== Tc00.1047053506629.130, Uncharacterized protein in Trypanosoma cruzi ==

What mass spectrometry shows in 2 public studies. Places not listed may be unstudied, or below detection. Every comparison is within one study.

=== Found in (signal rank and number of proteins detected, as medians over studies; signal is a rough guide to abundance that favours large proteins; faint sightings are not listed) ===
- amastigotes  no. 1000 of 4700 (1 study)
- epimastigotes  no. 1500 of 7500 (1 study)
- trypomastigotes  no. 1100 of 3400 (1 study)
- cultured cells  no. 970 of 1900 (1 study)
- cultured cells  no. 1000 of 1900 (1 study)